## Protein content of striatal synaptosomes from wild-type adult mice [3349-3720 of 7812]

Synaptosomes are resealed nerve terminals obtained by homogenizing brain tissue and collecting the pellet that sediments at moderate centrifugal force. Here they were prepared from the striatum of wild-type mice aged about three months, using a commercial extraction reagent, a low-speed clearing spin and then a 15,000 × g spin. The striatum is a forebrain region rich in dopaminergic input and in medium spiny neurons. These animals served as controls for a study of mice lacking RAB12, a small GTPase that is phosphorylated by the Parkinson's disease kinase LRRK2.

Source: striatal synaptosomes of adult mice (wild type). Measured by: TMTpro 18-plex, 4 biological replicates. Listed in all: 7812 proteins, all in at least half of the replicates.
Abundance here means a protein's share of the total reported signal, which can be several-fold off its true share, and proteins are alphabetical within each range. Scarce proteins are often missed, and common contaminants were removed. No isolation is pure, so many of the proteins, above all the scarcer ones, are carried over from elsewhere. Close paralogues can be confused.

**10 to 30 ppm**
4930432E11Rik (WD repeat-containing protein 87) [Q8CDS5]; Aamdc (Mth938 domain-containing protein) [Q8R0P4]; Abca5 (Cholesterol transporter ABCA5) [Q8K448]; Abcb9 (ABC-type oligopeptide transporter ABCB9) [Q9JJ59]; Abce1 (ATP-binding cassette sub-family E member 1) [P61222]; Abhd17b (Alpha/beta hydrolase domain-containing protein 17B) [Q7M759]; Abhd3 (Phospholipase ABHD3) [Q91ZH7]; Acap3 (ArfGAP with coiled-coil, ankyrin repeat and PH domains 3) [Q6NXL5]; Acsl5 (Long-chain-fatty-acid--CoA ligase 5) [Q8JZR0]; Acss2 (Acetyl-coenzyme A synthetase, cytoplasmic) [Q9QXG4]; Adcy1 (Adenylate cyclase type 1) [O88444].
Adprs (ADP-ribosylhydrolase ARH3) [Q8CG72]; Afg1l (AFG1-like ATPase) [Q3V384]; Agps (Alkyldihydroxyacetonephosphate synthase, peroxisomal) [Q8C0I1]; Ahnak2 (AHNAK nucleoprotein 2) [F7DBB3]; Ampd3 (AMP deaminase 3) [O08739]; Ankh (Mineralization regulator ANKH) [Q9JHZ2]; Ankmy2 (Ankyrin repeat and MYND domain-containing protein 2) [Q3TPE9]; Ano10 (Anoctamin-10) [Q8BH79]; Ap1s1 (AP-1 complex subunit sigma-1A) [P61967]; Apc (Adenomatous polyposis coli protein) [Q61315]; Api5 (Apoptosis inhibitor 5) [O35841].
Appl2 (DCC-interacting protein 13-beta) [Q8K3G9]; Arfgap2 (ADP-ribosylation factor GTPase-activating protein 2) [Q99K28]; Arfgap3 (ADP-ribosylation factor GTPase-activating protein 3) [Q9D8S3]; Arhgap17 (Rho GTPase-activating protein 17) [Q3UIA2]; Arhgap5 (Rho GTPase-activating protein 5) [P97393]; Arl15 (ADP-ribosylation factor-like protein 15) [Q8BGR6]; Arpp21 (cAMP-regulated phosphoprotein 21) [Q9DCB4]; Atg2b (Autophagy-related protein 2 homolog B) [Q80XK6]; Atg7 (Ubiquitin-like modifier-activating enzyme ATG7) [Q9D906]; Bckdk (Branched-chain alpha-ketoacid dehydrogenase kinase) [O55028]; Begain (Brain-enriched guanylate kinase-associated protein) [F8WIG2].
Birc6 (Dual E2 ubiquitin-conjugating enzyme/E3 ubiquitin-protein ligase BIRC6) [O88738]; Bnip3 (BCL2/adenovirus E1B 19 kDa protein-interacting protein 3) [O55003]; Bpgm (Bisphosphoglycerate mutase) [P15327]; Brox (BRO1 domain-containing protein BROX) [Q8K2Q7]; Btbd8 (BTB/POZ domain-containing protein 8) [D3YUB6]; Ca10 (Carbonic anhydrase-related protein 10) [P61215]; Cacna1c (Voltage-dependent L-type calcium channel subunit alpha) [C7TQ57]; Cacna1d (Voltage-dependent L-type calcium channel subunit alpha-1D) [Q99246]; Cacng2 (Voltage-dependent calcium channel gamma-2 subunit) [O88602]; Capns1 (Calpain small subunit 1) [O88456]; Carm1 (Histone-arginine methyltransferase CARM1) [Q9WVG6].
Carmil2 (Capping protein, Arp2/3 and myosin-I linker protein 2) [Q3V3V9]; Cast (Calpastatin) [P51125]; Castor2 (Cytosolic arginine sensor for mTORC1 subunit 2) [Q8CAB8]; Cbln1 (Cerebellin-1) [Q9R171]; Cbr4 (3-oxoacyl-[acyl-carrier-protein] reductase) [Q91VT4]; Cc2d1b (Coiled-coil and C2 domain-containing protein 1B) [Q8BRN9]; Ccdc171 (Coiled-coil domain-containing protein 171) [E9Q1U1]; Ccdc51 (Mitochondrial potassium channel) [Q3URS9]; Ccdc90b (Coiled-coil domain-containing protein 90B, mitochondrial) [Q8C3X2]; Ccsap (Centriole, cilia and spindle-associated protein) [Q8QZT2]; Cdc123 (Translation initiation factor eIF2 assembly protein) [Q8CII2].
Cdc5l (Cell division cycle 5-like protein) [Q6A068]; Cdh20 (Cadherin-20) [Q9Z0M3]; Cdh8 (Cadherin-8) [P97291]; Cdk14 (Cyclin-dependent kinase 14) [O35495]; Cerkl (Ceramide kinase-like) [A2AQH1]; Chkb (Choline/ethanolamine kinase) [O55229]; Chrm1 (Muscarinic acetylcholine receptor M1) [P12657]; Clec2l (C-type lectin domain family 2 member L) [P0C7M9]; Clstn2 (Calsyntenin-2) [Q9ER65]; Clvs2 (Clavesin-2) [Q8BG92]; Cmbl (Carboxymethylenebutenolidase homolog) [Q8R1G2].
Cmss1 (Protein CMSS1) [Q9CZT6]; Cmtm4 (CKLF-like MARVEL transmembrane domain-containing protein 4) [Q8CJ61]; Cnn3 (Calponin-3) [Q9DAW9]; Cnnm3 (Metal transporter CNNM3) [Q32NY4]; Cnot1 (CCR4-NOT transcription complex subunit 1) [Q6ZQ08]; Cnpy2 (Protein canopy homolog 2) [Q9QXT0]; Commd2 (COMM domain-containing protein 2) [Q8BXC6]; Copg2 (Coatomer subunit gamma-2) [Q9QXK3]; Cops7a (COP9 signalosome complex subunit 7a) [Q9CZ04]; Cox6a1 (Cytochrome c oxidase subunit 6A1, mitochondrial) [P43024]; Cpd (Carboxypeptidase D) [O89001].
Cpt1c (Palmitoyl thioesterase CPT1C) [Q8BGD5]; Cryzl1 (Quinone oxidoreductase-like protein 1) [Q921W4]; Cuedc2 (CUE domain-containing protein 2) [Q9CXX9]; Cyp2d22 (Cytochrome P450, family 2, subfamily d, polypeptide 22) [Q91W87]; Cyth4 (Cytohesin-4) [Q80YW0]; Dad1 (Dolichyl-diphosphooligosaccharide--protein glycosyltransferase subunit DAD1) [P61804]; Dap3 (Small ribosomal subunit protein mS29) [Q9ER88]; Dapk1 (Death-associated protein kinase 1) [Q80YE7]; Dars2 (Aspartate--tRNA ligase, mitochondrial) [Q8BIP0]; Dcakd (Dephospho-CoA kinase domain-containing protein) [Q8BHC4]; Dctn5 (Dynactin subunit 5) [Q9QZB9].
Ddx49 (Probable ATP-dependent RNA helicase DDX49) [Q4FZF3]; Dhx9 (RNA helicase) [E9QNN1]; Diablo (Diablo IAP-binding mitochondrial protein) [Q9JIQ3]; Dis3l2 (DIS3-like exonuclease 2) [Q8CI75]; Dnajb11 (DnaJ homolog subfamily B member 11) [Q99KV1]; Dnajb14 (DnaJ homolog subfamily B member 14) [Q149L6]; Dnajc16 (DnaJ homolog subfamily C member 16) [Q80TN4]; Dnajc19 (Mitochondrial import inner membrane translocase subunit TIM14) [Q9CQV7]; Dnajc8 (DnaJ homolog subfamily C member 8) [Q6NZB0]; Doc2a (Double C2-like domain-containing protein alpha) [Q7TNF0]; Dst [Dst_E5229A].
Dynlrb1 (Dynein light chain roadblock-type 1) [P62627]; Dzank1 (Double zinc ribbon and ankyrin repeat-containing protein 1) [Q8C008]; Echdc1 (Ethylmalonyl-CoA decarboxylase) [Q9D9V3]; Ednrb (Endothelin receptor type B) [P48302]; Eefsec (Selenocysteine-specific elongation factor) [Q9JHW4]; Eif3l (Eukaryotic translation initiation factor 3 subunit L) [Q8QZY1]; Emb (Embigin) [P21995]; Emc10 (ER membrane protein complex subunit 10) [Q3TAS6]; Epm2aip1 (EPM2A-interacting protein 1) [Q8VEH5]; Eps8 (Epidermal growth factor receptor kinase substrate 8) [Q08509]; Erh (Enhancer of rudimentary homolog) [P84089].
Erlec1 (Endoplasmic reticulum lectin 1) [Q8VEH8]; Ewsr1 (RNA-binding protein EWS) [Q61545]; Exoc6 (Exocyst complex component) [A0A5F8MP92]; Fam3c (Protein FAM3C) [Q91VU0]; Farsb (Phenylalanine--tRNA ligase beta subunit) [Q9WUA2]; Fbxl2 (F-box/LRR-repeat protein 2) [Q8BH16]; Fbxo21 (F-box only protein 21) [Q8VDH1]; Flna (Filamin-A) [Q8BTM8]; Flrt3 (Leucine-rich repeat transmembrane protein FLRT3) [Q8BGT1]; Fsd1l (FSD1-like protein) [Q8BYN5]; Ftl1 (Ferritin light chain 1) [P29391].
Gabra4 (Gamma-aminobutyric acid receptor subunit alpha-4) [Q9D6F4]; Gabrd (Gamma-aminobutyric acid receptor subunit delta) [P22933]; Galnt16 (Polypeptide N-acetylgalactosaminyltransferase 16) [Q9JJ61]; Garnl3 (GTPase-activating Rap/Ran-GAP domain-like protein 3) [Q3V0G7]; Gba2 (Non-lysosomal glucosylceramidase) [Q69ZF3]; Gbp2 (Guanylate-binding protein 2) [Q9Z0E6]; Gbp4 (Guanylate-binding protein 4) [A4UUI3]; Get1 (Guided entry of tail-anchored proteins factor 1) [Q8K0D7]; Gipc1 (PDZ domain-containing protein GIPC1) [Q9Z0G0]; Git2 (ARF GTPase-activating protein GIT2) [E9PVA6]; Gldc (Glycine dehydrogenase (decarboxylating), mitochondrial) [Q91W43].
Gm13102 (Predicted gene 13102) [A2ASJ3]; Gm20671 (Phosphatidylserine decarboxylase) [F6TVX7]; Gmppb (Mannose-1-phosphate guanylyltransferase catalytic subunit beta) [Q8BTZ7]; Golga2 (Golgin subfamily A member 2) [E9PUQ5]; GOLGA7B (Golgin subfamily A member 7B) [Q9D428]; Golgb1 (Golgi autoantigen, golgin subfamily b, macrogolgin 1) [E9PVZ8]; Golph3 (Golgi phosphoprotein 3) [Q9CRA5]; Gopc (Golgi-associated PDZ and coiled-coil motif-containing protein) [Q8BH60]; Gosr1 (Golgi SNAP receptor complex member 1) [O88630]; Gpaa1 (GPI-anchor transamidase component GPAA1) [Q9WTK3]; Gpc5 (Glypican-5) [Q8CAL5].
Gpr151 (G-protein coupled receptor 151 protein) [Q7TSN6]; Gpt (Alanine aminotransferase 1) [Q8QZR5]; Gripap1 [Gripap1_L512I]; Grk6 (G protein-coupled receptor kinase 6) [O70293]; Gstz1 (Maleylacetoacetate isomerase) [Q9WVL0]; Gtpbp1 (GTP-binding protein 1) [O08582]; Gyg (Glycogenin) [K3W4S6]; Habp4 (Intracellular hyaluronan-binding protein 4) [Q9JKS5]; Hcfc1 (Host cell factor 1) [Q61191]; Hdac11 (Histone deacetylase 11) [Q91WA3]; Hdgfl3 (Hepatoma-derived growth factor-related protein 3) [Q9JMG7].
Hecw2 (E3 ubiquitin-protein ligase HECW2) [Q6I6G8]; Hmgb2 (High mobility group protein B2) [P30681]; Hnrnpa0 (Heterogeneous nuclear ribonucleoprotein A0) [Q9CX86]; Hsd11b1 (11-beta-hydroxysteroid dehydrogenase 1) [P50172]; Hsd17b8 ((3R)-3-hydroxyacyl-CoA dehydrogenase) [P50171]; Iba57 (Iron-sulfur cluster assembly factor IBA57, mitochondrial) [Q8CAK1]; Ica1l (Islet cell autoantigen 1-like protein) [Q3TY65]; Iglon5 (IgLON family member 5) [Q8HW98]; Igsf11 (Immunoglobulin superfamily member 11) [P0C673]; Il1rap (Interleukin-1 receptor accessory protein) [Q61730]; Ipcef1 (Interactor protein for cytohesin exchange factors 1) [Q5DU31].
Isca1 (Iron-sulfur cluster assembly 1 homolog, mitochondrial) [Q9D924]; Itch (E3 ubiquitin-protein ligase Itchy) [Q8C863]; Itgb2 (Integrin beta-2) [P11835]; Itih3 (Inter-alpha-trypsin inhibitor heavy chain H3) [Q61704]; Jakmip2 (Janus kinase and microtubule-interacting protein 2) [D3YXK0]; Jph3 (Junctophilin-3) [Q9ET77]; Katnal1 (Katanin p60 ATPase-containing subunit A-like 1) [Q8K0T4]; Kazn (Kazrin) [Q69ZS8]; Kcmf1 (E3 ubiquitin-protein ligase KCMF1) [Q80UY2]; Kcnc1 (Voltage-gated potassium channel KCNC1) [P15388]; Kcnip4 (Kv channel-interacting protein 4) [Q6PHZ8].
Kcnn3 (Small conductance calcium-activated potassium channel protein 3) [P58391]; Kcnq4 (Potassium voltage-gated channel subfamily KQT member 4) [Q9JK97]; Kcnq5 (Potassium voltage-gated channel subfamily KQT member 5) [Q9JK45]; Khdrbs1 (KH domain-containing, RNA-binding, signal transduction-associated protein 1) [Q60749]; Khdrbs2 (KH domain-containing, RNA-binding, signal transduction-associated protein 2) [Q9WU01]; Khdrbs3 (KH domain-containing, RNA-binding, signal transduction-associated protein 3) [Q9R226]; Kyat3 (Kynurenine--oxoglutarate transaminase 3) [Q71RI9]; Lars (Leucyl-tRNA synthetase) [Q6ZPT2]; Limd2 (LIM domain-containing protein 2) [Q8BGB5]; Lman2 (Vesicular integral-membrane protein VIP36) [Q9DBH5]; Lman2l (VIP36-like protein) [P59481].
Lmbrd2 (G-protein coupled receptor-associated protein LMBRD2) [Q8C561]; Lmnb1 (Lamin-B1) [P14733]; Lmo7 (LIM domain only 7) [F6VG99]; Lrrc8b (Volume-regulated anion channel subunit LRRC8B) [Q5DU41]; Lrrtm1 (Leucine-rich repeat transmembrane neuronal protein 1) [Q8K377]; Lrrtm2 (Leucine-rich repeat transmembrane neuronal protein 2) [Q8BGA3]; Lrrtm4 (Leucine-rich repeat transmembrane neuronal protein 4) [Q80XG9]; Lysmd2 (LysM and putative peptidoglycan-binding domain-containing protein 2) [Q9D7V2]; Macrod2 (ADP-ribose glycohydrolase MACROD2) [Q3UYG8]; Maged1 (Melanoma-associated antigen D1) [Q9QYH6]; Maip1 (m-AAA protease-interacting protein 1, mitochondrial) [Q8BHE8].
Man2c1 (Alpha-mannosidase 2C1) [Q91W89]; Map2k7 (Dual specificity mitogen-activated protein kinase kinase 7) [Q8CE90]; Mast1 (Microtubule-associated serine/threonine-protein kinase 1) [Q9R1L5]; Mast3 (Microtubule-associated serine/threonine-protein kinase 3) [Q3U214]; Mavs (Mitochondrial antiviral-signaling protein) [Q8VCF0]; Mcat (Malonyl-CoA-acyl carrier protein transacylase, mitochondrial) [Q8R3F5]; Mcee (Methylmalonyl-CoA epimerase, mitochondrial) [Q9D1I5]; Mcts1 (Malignant T-cell-amplified sequence 1) [Q9DB27]; Mga (MAX gene-associated protein) [A2AWL7]; Mib1 (E3 ubiquitin-protein ligase MIB1) [Q80SY4]; Miga1 (Mitoguardin 1) [Q4QQM5].
Mrpl21 (Large ribosomal subunit protein bL21m) [Q9D1N9]; Mrpl24 (Large ribosomal subunit protein uL24m) [Q9CQ06]; Mrpl58 (Large ribosomal subunit protein mL62) [Q8R035]; Mrpl9 (Large ribosomal subunit protein bL9m) [Q99N94]; Mrps10 (Small ribosomal subunit protein uS10m) [Q80ZK0]; Mrps15 (Small ribosomal subunit protein uS15m) [Q9DC71]; Mrps31 (Small ribosomal subunit protein mS31) [Q61733]; Mtres1 (Mitochondrial transcription rescue factor 1) [Q9CQF4]; Naa10 (N-alpha-acetyltransferase 10) [Q9QY36]; Nagk (N-acetyl-D-glucosamine kinase) [Q9QZ08]; Ncoa7 (Nuclear receptor coactivator 7) [Q6DFV7].
Ndufaf1 (Complex I intermediate-associated protein 30, mitochondrial) [Q9CWX2]; Nme3 (Nucleoside diphosphate kinase 3) [Q9WV85]; Nop2 (28S rRNA (cytosine-C(5))-methyltransferase) [Q922K7]; Nova1 (RNA-binding protein Nova-1) [Q9JKN6]; Npl (N-acetylneuraminate lyase) [Q9DCJ9]; Nqo1 (NAD(P)H dehydrogenase [quinone] 1) [Q64669]; Nrbp2 (Nuclear receptor-binding protein 2) [Q91V36]; Nt5m (5'(3')-deoxyribonucleotidase, mitochondrial) [Q8VCE6]; Nudcd3 (NudC domain-containing protein 3) [Q8R1N4]; Nudt4 (Diphosphoinositol polyphosphate phosphohydrolase 2) [Q8R2U6]; Ocrl (Inositol polyphosphate 5-phosphatase OCRL) [Q6NVF0].
Olfm3 (Noelin-3) [P63056]; Olfml3 (Olfactomedin-like protein 3) [Q8BK62]; OPHN1 (OPHN1) [A0A2X0SSN2]; Oplah (5-oxoprolinase) [Q8K010]; Osbpl10 (Oxysterol-binding protein-related protein 10) [S4R1M9]; Oscp1 (Organic solute carrier protein 1 isoform) [A0ZV96]; Osmr (Oncostatin-M-specific receptor subunit beta) [O70458]; Oxsm (3-oxoacyl-[acyl-carrier-protein] synthase, mitochondrial) [Q9D404]; P0C913 (Overexpressed in colon carcinoma 1 protein homolog); P33monox (Putative monooxygenase p33MONOX) [Q9DBN4]; Pals1 (Protein PALS1) [Q9JLB2].
Pam (Peptidyl-glycine alpha-amidating monooxygenase) [P97467]; Papss1 (Bifunctional 3'-phosphoadenosine 5'-phosphosulfate synthase 1) [Q60967]; Pcyox1l (Prenylcysteine oxidase 1-like) [Q8C7K6]; Pdia6 [Pdia6_S161N]; Pgbd5 (PiggyBac transposable element-derived protein 5) [D3YZI9]; Pithd1 (PITH domain-containing protein 1) [Q8BWR2]; Plbd2 (Putative phospholipase B-like 2) [Q3TCN2]; Plcg1 (1-phosphatidylinositol 4,5-bisphosphate phosphodiesterase gamma-1) [Q62077]; Plekha5 (Pleckstrin homology domain-containing, family A member 5) [E9Q6H8]; Plekhf1 (Pleckstrin homology domain-containing family F member 1) [Q3TB82]; Pmm2 (Phosphomannomutase 2) [Q9Z2M7].
Pnmal2 (PNMA-like 2) [G3X9N3]; Ppil1 (Peptidyl-prolyl cis-trans isomerase-like 1) [Q9D0W5]; Ppm1f (Protein phosphatase 1F) [Q8CGA0]; Ppp1r14a (Protein phosphatase 1 regulatory subunit 14A) [Q91VC7]; Prex1 (Phosphatidylinositol 3,4,5-trisphosphate-dependent Rac exchanger 1 protein) [Q69ZK0]; Prickle2 (Prickle-like 2 (Drosophila)) [A7YQ68]; Prkaa2 (5'-AMP-activated protein kinase catalytic subunit alpha-2) [Q8BRK8]; Prom1 (Prominin-1) [O54990]; Prpf19 (Pre-mRNA-processing factor 19) [Q99KP6]; Prr36 (Proline-rich 36) [E9PV26]; Psd2 (PH and SEC7 domain-containing protein 2) [Q6P1I6].
Psme1 (Proteasome activator complex subunit 1) [P97371]; Psme2 (Proteasome activator complex subunit 2) [P97372]; Ptgfrn (Prostaglandin F2 receptor negative regulator) [Q9WV91]; Pycr1 (Pyrroline-5-carboxylate reductase 1, mitochondrial) [Q922W5]; Q91V76 (Ester hydrolase C11orf54 homolog); Qrsl1 (Glutamyl-tRNA(Gln) amidotransferase subunit A, mitochondrial) [Q9CZN8]; Rab11fip5 (MKIAA0857 protein) [Q6ZQ33]; Rab33b (Ras-related protein Rab-33B) [O35963]; Rae1 (mRNA export factor) [Q8C570]; Ranbp6 (Ran-binding protein 6) [Q8BIV3]; Raph1 (Ras association (RalGDS/AF-6) and pleckstrin homology domains 1) [F2Z3U3].
Rasa1 (RAS p21 protein activator 1) [E9PYG6]; Rassf5 (Ras association domain-containing protein 5) [Q5EBH1]; Rbm12 (RNA-binding protein 12) [Q8R4X3]; Rcc2 (Protein RCC2) [Q8BK67]; Rell2 (RELT-like protein 2) [Q8BRJ3]; Rftn1 (Raftlin) [Q6A0D4]; Rgs8 (Regulator of G-protein signaling 8) [Q8BXT1]; Rmc1 (Regulator of MON1-CCZ1 complex) [Q8VC42]; Rnf123 (E3 ubiquitin-protein ligase RNF123) [Q5XPI3]; Rnf141 (RING finger protein 141) [Q99MB7]; Rnmt (mRNA cap guanine-N(7) methyltransferase) [Q9D0L8].
Rpl37 (Large ribosomal subunit protein eL37) [Q9D823]; Rtn4ip1 (NAD(P)H oxidoreductase RTN4IP1, mitochondrial) [Q924D0]; Sars2 (Serine--tRNA ligase, mitochondrial) [Q9JJL8]; Scg3 (Secretogranin-3) [P47867]; Scrib (Protein scribble homolog) [Q80U72]; Sdcbp (Syntenin-1) [O08992]; Serpine2 (Glia-derived nexin) [Q07235]; Sez6l2 (Seizure 6-like protein 2) [Q4V9Z5]; Sh2d5 (SH2 domain-containing protein 5) [Q8JZW5]; Sh3bgrl (Adapter Sh3bgrl) [Q9JJU8]; Sh3pxd2a (SH3 and PX domain-containing protein 2A) [O89032].
Shc3 (SHC-transforming protein 3) [A0A5F8MPM1]; Sipa1l2 (Signal-induced proliferation-associated 1-like protein 2) [Q80TE4]; Sipa1l3 (Signal-induced proliferation-associated 1-like protein 3) [G3X9J0]; Sirt5 (NAD-dependent protein deacylase sirtuin-5, mitochondrial) [Q8K2C6]; Slc12a7 (Solute carrier family 12 member 7) [Q9WVL3]; Slc20a1 (Sodium-dependent phosphate transporter 1) [Q61609]; Slc22a17 (Solute carrier family 22 member 17) [A0A2I3BQG7]; Slc25a14 (Brain mitochondrial carrier protein 1) [Q9Z2B2]; Slc25a19 (Mitochondrial thiamine pyrophosphate carrier) [Q9DAM5]; Slc25a32 (Solute carrier family 25 member 32) [Q8BMG8]; Slc6a4 (Sodium-dependent serotonin transporter) [Q60857].
Slc7a11 (Cystine/glutamate transporter) [Q9WTR6]; Slx9 (Ribosome biogenesis protein SLX9 homolog) [P58468]; Smg8 (Nonsense-mediated mRNA decay factor SMG8) [Q8VE18]; Smim26 (Gene model 561, (NCBI)) [Q3V460]; Snrk (SNF-related serine/threonine-protein kinase) [Q8VDU5]; Snx16 (Sorting nexin-16) [Q8C080]; Snx30 (Sorting nexin-30) [Q8CE50]; Spag1 (Sperm-associated antigen 1) [Q80ZX8]; Spire1 (Protein spire homolog 1) [A0A5H1ZRL1]; Srp72 (Signal recognition particle subunit SRP72) [F8VQC1]; Srsf6 (Serine/arginine-rich splicing factor 6) [Q3TWW8].
Ssh1 (Protein phosphatase Slingshot homolog 1) [Q76I79]; Stard10 (START domain-containing protein 10) [Q9JMD3]; Stk32c (Serine/threonine-protein kinase 32C) [Q8QZV4]; Stx6 (Syntaxin-6) [Q9JKK1]; Sub1 (Activated RNA polymerase II transcriptional coactivator p15) [P11031]; Synpo2 (Synaptopodin-2) [Q91YE8]; Tacc2 (Transforming acidic coiled-coil-containing protein 2) [A0A140LIQ6]; Tamm41 (Phosphatidate cytidylyltransferase, mitochondrial) [Q3TUH1]; Tars3 (Threonine--tRNA ligase 2, cytoplasmic) [Q8BLY2]; Tcp11l1 (T-complex protein 11-like protein 1) [Q8BTG3]; Thsd7a (Thrombospondin type-1 domain-containing protein 7A) [Q69ZU6].
Timmdc1 (Complex I assembly factor TIMMDC1, mitochondrial) [Q8BUY5]; Tlk1 (Serine/threonine-protein kinase tousled-like 1) [Q8C0V0]; Tlk2 (Serine/threonine-protein kinase tousled-like 2) [O55047]; Tmeff2 (Tomoregulin-2) [Q9QYM9]; Tmem109 (Voltage-gated monoatomic cation channel TMEM109) [Q3UBX0]; Tmem143 (Transmembrane protein 143) [Q8VD26]; Tmem231 (Transmembrane protein 231) [Q3U284]; Tmem63b (Mechanosensitive cation channel TMEM63B) [Q3TWI9]; Tmem64 (Transmembrane protein 64) [Q3U145]; Tmem87a (Transmembrane protein 87A) [Q8BXN9]; Tnpo3 (Transportin-3) [Q6P2B1].
Tpbg (Trophoblast glycoprotein) [Q9Z0L0]; Traf3ip1 (TRAF3-interacting protein 1) [Q149C2]; Trappc12 (Trafficking protein particle complex subunit 12) [Q8K2L8]; Ttc1 (Tetratricopeptide repeat protein 1) [Q91Z38]; Ttyh2 (Protein tweety homolog 2) [Q3TH73]; Tubg2 (Tubulin gamma-2 chain) [Q8VCK3]; Uap1 (UDP-N-acetylhexosamine pyrophosphorylase) [Q91YN5]; Ube2d1 (Ubiquitin-conjugating enzyme E2 D1) [P61080]; Ube3a (Ubiquitin-protein ligase E3A) [O08759]; Ube4a (Ubiquitin conjugation factor E4 A) [G3X9Y5]; Ubqln4 (Ubiquilin-4) [Q99NB8].
uc007xah.1; Ufd1 (Ubiquitin recognition factor in ER-associated degradation protein 1) [P70362]; Uqcc3 (Ubiquinol-cytochrome-c reductase complex assembly factor 3) [Q8K2T4]; Usp11 (Ubiquitin carboxyl-terminal hydrolase 11) [Q99K46]; Usp19 (Ubiquitin carboxyl-terminal hydrolase 19) [Q3UJD6]; Vgf (Neurosecretory protein VGF) [Q0VGU4]; Vipas39 (Spermatogenesis-defective protein 39 homolog) [Q8BGQ1]; Vps25 (Vacuolar protein-sorting-associated protein 25) [Q9CQ80]; Vps39 (Vam6/Vps39-like protein) [Q8R5L3]; Vps41 (Vacuolar protein sorting-associated protein 41 homolog) [Q5KU39]; Vps8 (Vacuolar protein sorting-associated protein 8 homolog) [Q0P5W1].
Vps9d1 (VPS9 domain-containing protein 1) [Q8C190]; Vti1b (Vesicle transport through interaction with t-SNAREs homolog 1B) [O88384]; Wdr20 (WD repeat-containing protein 20) [Q3UWE6]; Wdr26 (WD repeat-containing protein 26) [Q8C6G8]; Xirp2 (Xin actin-binding repeat-containing protein 2) [Q4U4S6]; Xpo5 (Exportin-5) [Q924C1]; Ythdf1 (YTH domain-containing family protein 1) [P59326]; Zdhhc17 (Palmitoyltransferase ZDHHC17) [Q80TN5]; Zfyve19 (Abscission/NoCut checkpoint regulator) [Q9DAZ9].